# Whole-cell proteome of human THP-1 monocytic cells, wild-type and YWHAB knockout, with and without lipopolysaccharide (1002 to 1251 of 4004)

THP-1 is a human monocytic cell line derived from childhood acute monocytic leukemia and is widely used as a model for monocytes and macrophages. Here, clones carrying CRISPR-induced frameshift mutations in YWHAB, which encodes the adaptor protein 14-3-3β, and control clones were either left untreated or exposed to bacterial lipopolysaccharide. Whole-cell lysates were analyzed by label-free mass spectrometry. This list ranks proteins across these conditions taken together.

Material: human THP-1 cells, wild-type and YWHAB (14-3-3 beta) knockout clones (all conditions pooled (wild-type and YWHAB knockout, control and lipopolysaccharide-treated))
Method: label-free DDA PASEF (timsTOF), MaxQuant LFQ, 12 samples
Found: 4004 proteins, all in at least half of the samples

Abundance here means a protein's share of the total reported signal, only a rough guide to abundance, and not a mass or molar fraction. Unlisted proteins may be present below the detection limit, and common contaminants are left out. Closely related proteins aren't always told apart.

MAGOHB Protein mago nashi homolog 2 — 0.019%
MAP2K1 Dual specificity mitogen-activated protein kinase kinase 1 — 0.019%
SNRPA U1 small nuclear ribonucleoprotein A — 0.019%
SAR1B Small COPII coat GTPase SAR1B — 0.019%
TXNDC12 Thioredoxin domain-containing protein 12 — 0.019%
RAB1B Ras-related protein Rab-1B — 0.019%
NAXE NAD(P)H-hydrate epimerase — 0.019%
ABCE1 ATP-binding cassette sub-family E member 1 — 0.019%
TIPRL TIP41-like protein — 0.019%
TAPBP Tapasin — 0.019%
CNDP2 Cytosolic non-specific dipeptidase — 0.019%
EPB41L2 Band 4.1-like protein 2 — 0.019%
ACSL3 Fatty acid CoA ligase Acsl3 — 0.018%
DNAJC8 DnaJ homolog subfamily C member 8 — 0.018%
TPR Nucleoprotein TPR — 0.018%
RAD23B UV excision repair protein RAD23 homolog B — 0.018%
CHCHD3 MICOS complex subunit MIC19 — 0.018%
USO1 General vesicular transport factor p115 — 0.018%
RAE1 mRNA export factor RAE1 — 0.018%
CORO7 Coronin-7 — 0.018%
PPP6C Serine/threonine-protein phosphatase 6 catalytic subunit — 0.018%
COX7C Cytochrome c oxidase subunit 7C, mitochondrial — 0.018%
MYO1G Unconventional myosin-Ig — 0.018%
RHOG Rho-related GTP-binding protein RhoG — 0.018%
DRG1 Developmentally-regulated GTP-binding protein 1 — 0.018%
TSNAX Translin-associated protein X — 0.018%
API5 Apoptosis inhibitor 5 — 0.018%
ATP5IF1 ATPase inhibitor, mitochondrial — 0.018%
YARS1 Tyrosine--tRNA ligase, cytoplasmic — 0.018%
SMN1 Survival motor neuron protein — 0.018%
HEXA Beta-hexosaminidase subunit alpha — 0.018%
PGRMC1 Membrane-associated progesterone receptor component 1 — 0.018%
HIGD1A HIG1 domain family member 1A, mitochondrial — 0.018%
MAT2B Methionine adenosyltransferase 2 subunit beta — 0.018%
CAD Multifunctional protein CAD — 0.018%
RAB5B Ras-related protein Rab-5B — 0.018%
DNAJA2 DnaJ homolog subfamily A member 2 — 0.018%
PMPCB Mitochondrial-processing peptidase subunit beta — 0.018%
AP2B1 AP-2 complex subunit beta — 0.018%
UTP15 U3 small nucleolar RNA-associated protein 15 homolog — 0.018%
FTO Alpha-ketoglutarate-dependent dioxygenase FTO — 0.018%
ARHGEF6 Rho guanine nucleotide exchange factor 6 — 0.018%
APEH Acylamino-acid-releasing enzyme — 0.018%
ECI1 Enoyl-CoA delta isomerase 1, mitochondrial — 0.018%
ADSL Adenylosuccinate lyase — 0.018%
NUP210 Nuclear pore membrane glycoprotein 210 — 0.018%
UBXN1 UBX domain-containing protein 1 — 0.018%
ATP5MK ATP synthase F(0) complex subunit k, mitochondrial — 0.018%
S100P Protein S100-P — 0.018%
MT1E Metallothionein-1E — 0.018%
SNX2 Sorting nexin-2 — 0.018%
KPNA3 Importin subunit alpha-4 — 0.018%
NDUFA13 NADH dehydrogenase [ubiquinone] 1 alpha subcomplex subunit 13 — 0.018%
SACM1L Phosphatidylinositol-3-phosphatase SAC1 — 0.018%
TTLL12 Tubulin--tyrosine ligase-like protein 12 — 0.018%
COX17 Cytochrome c oxidase copper chaperone — 0.018%
TOR1AIP1 Torsin-1A-interacting protein 1 — 0.018%
IWS1 Protein IWS1 homolog — 0.018%
ATAD3A ATPase family AAA domain-containing protein 3A — 0.018%
SRPRA Signal recognition particle receptor subunit alpha — 0.018%
JPT1 Jupiter microtubule associated homolog 1 — 0.018%
GLS Glutaminase kidney isoform, mitochondrial — 0.018%
SNAP23 Synaptosomal-associated protein 23 — 0.018%
ACTL6A Actin-like protein 6A — 0.017%
GRB2 Growth factor receptor-bound protein 2 — 0.017%
MEF2D Myocyte-specific enhancer factor 2D — 0.017%
POLA1 DNA polymerase alpha catalytic subunit — 0.017%
VPS4B Vacuolar protein sorting-associated protein 4B — 0.017%
NUP35 Nucleoporin NUP35 — 0.017%
SNRNP70 U1 small nuclear ribonucleoprotein 70 kDa — 0.017%
ALDH16A1 Aldehyde dehydrogenase family 16 member A1 — 0.017%
PRPF40A Pre-mRNA-processing factor 40 homolog A — 0.017%
EMD Emerin — 0.017%
AIP AH receptor-interacting protein — 0.017%
KDM1A Lysine-specific histone demethylase 1A — 0.017%
H1-10 Histone H1.10 — 0.017%
DIAPH1 Protein diaphanous homolog 1 — 0.017%
EIF3E Eukaryotic translation initiation factor 3 subunit E — 0.017%
SUCLG1 Succinate--CoA ligase [ADP/GDP-forming] subunit alpha, mitochondrial — 0.017%
MTDH Protein LYRIC — 0.017%
ARSB Arylsulfatase B — 0.017%
ABCF1 ATP-binding cassette sub-family F member 1 — 0.017%
SUCLA2 Succinate--CoA ligase [ADP-forming] subunit beta, mitochondrial — 0.017%
GTPBP4 GTP-binding protein 4 — 0.017%
ANXA11 Annexin A11 — 0.017%
CTSZ Cathepsin Z — 0.017%
NUP37 Nucleoporin Nup37 — 0.017%
AP2A1 AP-2 complex subunit alpha-1 — 0.017%
HPRT1 Hypoxanthine-guanine phosphoribosyltransferase — 0.017%
MSH6 DNA mismatch repair protein Msh6 — 0.017%
ATXN10 Ataxin-10 — 0.017%
LSM8 U6 snRNA-associated Sm-like protein LSm8 — 0.017%
GLRX3 Glutaredoxin-3 — 0.017%
SNRPB2 U2 small nuclear ribonucleoprotein B'' — 0.017%
XRN2 5'-3' exoribonuclease 2 — 0.017%
UQCRB Cytochrome b-c1 complex subunit 7 — 0.017%
TIMM23 Mitochondrial import inner membrane translocase subunit Tim23 — 0.017%
SNRPC U1 small nuclear ribonucleoprotein C — 0.017%
PSMD3 26S proteasome non-ATPase regulatory subunit 3 — 0.017%
CAPN1 Calpain-1 catalytic subunit — 0.017%
UGP2 UTP--glucose-1-phosphate uridylyltransferase — 0.017%
CAPNS1 Calpain small subunit 1 — 0.017%
LACTB2 Endoribonuclease LACTB2 — 0.017%
EIF2A Eukaryotic translation initiation factor 2A — 0.017%
SRP68 Signal recognition particle subunit SRP68 — 0.017%
LMNB2 Lamin-B2 — 0.017%
THRAP3 Thyroid hormone receptor-associated protein 3 — 0.017%
WDR5 WD repeat-containing protein 5 — 0.017%
DDX6 Probable ATP-dependent RNA helicase DDX6 — 0.017%
DAP Death-associated protein 1 — 0.017%
NDUFA2 NADH dehydrogenase [ubiquinone] 1 alpha subcomplex subunit 2 — 0.017%
FKBP8 Peptidyl-prolyl cis-trans isomerase FKBP8 — 0.016%
ACAA2 3-ketoacyl-CoA thiolase, mitochondrial — 0.016%
SRSF5 Serine/arginine-rich splicing factor 5 — 0.016%
CLEC3B Tetranectin — 0.016%
PFAS Phosphoribosylformylglycinamidine synthase — 0.016%
EDC4 Enhancer of mRNA-decapping protein 4 — 0.016%
CYC1 Cytochrome c1, heme protein, mitochondrial — 0.016%
COX6A1 Cytochrome c oxidase subunit 6A1, mitochondrial — 0.016%
SEC23IP SEC23-interacting protein — 0.016%
SEPTIN6 Septin-6 — 0.016%
TCEA1 Transcription elongation factor A protein 1 — 0.016%
DNAJB11 DnaJ homolog subfamily B member 11 — 0.016%
SEC61B Protein transport protein Sec61 subunit beta — 0.016%
SDF2L1 Stromal cell-derived factor 2-like protein 1 — 0.016%
TSFM Elongation factor Ts, mitochondrial — 0.016%
IDH3A Isocitrate dehydrogenase [NAD] subunit alpha, mitochondrial — 0.016%
EIF5B Eukaryotic translation initiation factor 5B — 0.016%
PDCD6 Programmed cell death protein 6 — 0.016%
MRTO4 mRNA turnover protein 4 homolog — 0.016%
CYB5R3 NADH-cytochrome b5 reductase 3 — 0.016%
NDUFB10 NADH dehydrogenase [ubiquinone] 1 beta subcomplex subunit 10 — 0.016%
INPP5D Phosphatidylinositol 3,4,5-trisphosphate 5-phosphatase 1 — 0.016%
NDUFA8 NADH dehydrogenase [ubiquinone] 1 alpha subcomplex subunit 8 — 0.016%
HSD17B12 Very-long-chain 3-oxoacyl-CoA reductase — 0.016%
FAF2 FAS-associated factor 2 — 0.016%
SNRPA1 U2 small nuclear ribonucleoprotein A' — 0.016%
ESYT2 Extended synaptotagmin-2 — 0.016%
PNN Pinin — 0.016%
ZNF207 BUB3-interacting and GLEBS motif-containing protein ZNF207 — 0.016%
LRRC47 Leucine-rich repeat-containing protein 47 — 0.016%
SDCBP Syntenin-1 — 0.016%
CIAPIN1 Anamorsin — 0.016%
CCDC47 PAT complex subunit CCDC47 — 0.016%
STK26 Serine/threonine-protein kinase 26 — 0.016%
PPM1G Protein phosphatase 1G — 0.016%
UBTF Nucleolar transcription factor 1 — 0.016%
PAFAH1B2 Platelet-activating factor acetylhydrolase IB subunit alpha2 — 0.016%
CPT1A Carnitine O-palmitoyltransferase 1, liver isoform — 0.016%
IDH3G Isocitrate dehydrogenase [NAD] subunit gamma, mitochondrial — 0.016%
NDUFS8 NADH dehydrogenase [ubiquinone] iron-sulfur protein 8, mitochondrial — 0.016%
PLCG2 1-phosphatidylinositol 4,5-bisphosphate phosphodiesterase gamma-2 — 0.016%
ACTR1A Alpha-centractin — 0.016%
ITGA5 Integrin alpha-5 — 0.016%
HBS1L HBS1-like protein — 0.016%
AP1B1 AP-1 complex subunit beta-1 — 0.016%
IRF2BP2 Interferon regulatory factor 2-binding protein 2 — 0.016%
DNAJB1 DnaJ homolog subfamily B member 1 — 0.016%
RABL3 Rab-like protein 3 — 0.016%
SLC25A24 Mitochondrial adenyl nucleotide antiporter SLC25A24 — 0.016%
HDDC2 5'-deoxynucleotidase HDDC2 — 0.016%
ROMO1 Reactive oxygen species modulator 1 — 0.016%
MPG DNA-3-methyladenine glycosylase — 0.016%
NCLN BOS complex subunit NCLN — 0.016%
SMC2 Structural maintenance of chromosomes protein 2 — 0.016%
DNAJC3 DnaJ homolog subfamily C member 3 — 0.016%
BCCIP BRCA2 and CDKN1A-interacting protein — 0.016%
SCAMP2 Secretory carrier-associated membrane protein 2 — 0.015%
NCAPD2 Condensin complex subunit 1 — 0.015%
RNASEH2A Ribonuclease H2 subunit A — 0.015%
SMC4 Structural maintenance of chromosomes protein 4 — 0.015%
FKBP5 Peptidyl-prolyl cis-trans isomerase FKBP5 — 0.015%
CMPK1 UMP-CMP kinase — 0.015%
SEC24C Protein transport protein Sec24C — 0.015%
NOP10 H/ACA ribonucleoprotein complex subunit 3 — 0.015%
SEC24D Protein transport protein Sec24D — 0.015%
AK6 Adenylate kinase isoenzyme 6 — 0.015%
EMC1 ER membrane protein complex subunit 1 — 0.015%
TIA1 Cytotoxic granule associated RNA binding protein TIA1 — 0.015%
ACP1 Low molecular weight phosphotyrosine protein phosphatase — 0.015%
DDX18 ATP-dependent RNA helicase DDX18 — 0.015%
FLNB Filamin-B — 0.015%
ATP1B3 Sodium/potassium-transporting ATPase subunit beta-3 — 0.015%
NUP93 Nuclear pore complex protein Nup93 — 0.015%
LGALS9 Galectin-9 — 0.015%
TBCB Tubulin-folding cofactor B — 0.015%
CHTOP Chromatin target of PRMT1 protein — 0.015%
PSMD8 26S proteasome non-ATPase regulatory subunit 8 — 0.015%
UBL5 Ubiquitin-like protein 5 — 0.015%
HDAC1 Histone deacetylase 1 — 0.015%
GLA Alpha-galactosidase A — 0.015%
CYRIB CYFIP-related Rac1 interactor B — 0.015%
SAP18 Histone deacetylase complex subunit SAP18 — 0.015%
NDUFV2 NADH dehydrogenase [ubiquinone] flavoprotein 2, mitochondrial — 0.015%
DHFR Dihydrofolate reductase — 0.015%
TOMM70 Mitochondrial import receptor subunit TOM70 — 0.015%
TTC1 Tetratricopeptide repeat protein 1 — 0.015%
KPNA1 Importin subunit alpha-5 — 0.015%
LBR Delta(14)-sterol reductase LBR — 0.015%
TM9SF2 Transmembrane 9 superfamily member 2 — 0.015%
ATP6V1E1 V-type proton ATPase subunit E 1 — 0.015%
EPS15 Epidermal growth factor receptor substrate 15 — 0.015%
SMU1 WD40 repeat-containing protein SMU1 — 0.015%
POLDIP3 Polymerase delta-interacting protein 3 — 0.015%
MZT2B/MZT2A Mitotic-spindle organizing protein 2B — 0.015%
GRHPR Glyoxylate reductase/hydroxypyruvate reductase — 0.015%
SH3GL1 Endophilin-A2 — 0.015%
SNW1 SNW domain-containing protein 1 — 0.015%
TIMM44 Mitochondrial import inner membrane translocase subunit TIM44 — 0.015%
PBDC1 Protein PBDC1 — 0.015%
SDHB Succinate dehydrogenase [ubiquinone] iron-sulfur subunit, mitochondrial — 0.015%
EEF1E1 Eukaryotic translation elongation factor 1 epsilon-1 — 0.015%
ACAD9 Complex I assembly factor ACAD9, mitochondrial — 0.015%
NSFL1C NSFL1 cofactor p47 — 0.015%
ERAP1 Endoplasmic reticulum aminopeptidase 1 — 0.015%
NANS N-acetylneuraminate-9-phosphate synthase — 0.015%
LAMP2 Lysosome-associated membrane glycoprotein 2 — 0.015%
SUPT5H Transcription elongation factor SPT5 — 0.015%
CDC5L Cell division cycle 5-like protein — 0.015%
EMG1 Ribosomal RNA small subunit methyltransferase NEP1 — 0.015%
TAP1 Antigen peptide transporter 1 — 0.015%
PPP4C Serine/threonine-protein phosphatase 4 catalytic subunit — 0.015%
WAS Actin nucleation-promoting factor WAS — 0.015%
SMARCC1 SWI/SNF complex subunit SMARCC1 — 0.015%
DPYSL2 Dihydropyrimidinase-related protein 2 — 0.015%
P4HA1 Prolyl 4-hydroxylase subunit alpha-1 — 0.015%
GOSR1 Golgi SNAP receptor complex member 1 — 0.015%
DPP7 Dipeptidyl peptidase 2 — 0.015%
RPRD1B Regulation of nuclear pre-mRNA domain-containing protein 1B — 0.015%
LUC7L2 Putative RNA-binding protein Luc7-like 2 — 0.015%
NDUFB1 NADH dehydrogenase [ubiquinone] 1 beta subcomplex subunit 1 — 0.015%
SART3 Spliceosome associated factor 3, U4/U6 recycling protein — 0.015%
SPCS2 Signal peptidase complex subunit 2 — 0.015%
DSTN Destrin — 0.015%
ATG3 Ubiquitin-like-conjugating enzyme ATG3 — 0.015%
YTHDF2 YTH domain-containing family protein 2 — 0.015%
ARHGAP17 Rho GTPase-activating protein 17 — 0.014%
INTS12 Integrator complex subunit 12 — 0.014%
DDX42 ATP-dependent RNA helicase DDX42 — 0.014%
SKP1 S-phase kinase-associated protein 1 — 0.014%
BZW1 eIF5-mimic protein 2 — 0.014%
LAMTOR2 Ragulator complex protein LAMTOR2 — 0.014%
ELOB Elongin-B — 0.014%
USP15 Ubiquitin carboxyl-terminal hydrolase 15 — 0.014%
RASSF2 Ras association domain-containing protein 2 — 0.014%
BZW2 eIF5-mimic protein 1 — 0.014%
PSIP1 PC4 and SFRS1-interacting protein — 0.014%
ENSA Alpha-endosulfine — 0.014%
NAA50 N-alpha-acetyltransferase 50 — 0.014%
NOLC1 Nucleolar and coiled-body phosphoprotein 1 — 0.014%